## PCK1 – Phosphoenolpyruvate carboxykinase, cytosolic [GTP] in Sus scrofa

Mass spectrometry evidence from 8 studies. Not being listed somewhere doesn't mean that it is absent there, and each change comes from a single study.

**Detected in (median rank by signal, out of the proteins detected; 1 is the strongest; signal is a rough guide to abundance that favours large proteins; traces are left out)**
kidney; rank 220 of 3300 (1 study)
liver; rank 400 of 3700 (2 studies, 320 to 490)
liver; rank 560 of 1500 (1 study)
jejunum; rank 580 of 1300 (1 study)
ileum; rank 970 of 3300 (1 study)
jejunum; rank 1300 of 3500 (1 study)
distal colon; rank 1600 of 3200 (1 study)
duodenum; rank 1900 of 3500 (1 study)

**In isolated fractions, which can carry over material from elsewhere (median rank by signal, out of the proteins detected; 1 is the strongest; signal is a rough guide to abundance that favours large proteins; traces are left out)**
kidney, cytosol; rank 120 of 1600 (1 study)
liver, cytosol; rank 300 of 1300 (1 study)

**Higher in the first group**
liver of two-year-old female pigs | MIDY (mutant INS gene induced diabetes) vs wild type | 2-fold (n=4)
liver of 3-day-old wild-type piglets | born to hyperglycemic mothers vs born to normoglycemic mothers | 1.5-fold (n=9)

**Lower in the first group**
backfat of Ningxiang barrow pigs | 240 days vs 60 days of age | 3.3-fold (n=3)
backfat of Ningxiang barrow pigs | 360 days vs 60 days of age | 3.6-fold (n=3)
jejunum of 7-day-old piglets | PEDV infection vs uninfected control | quantified only in Control (n=7)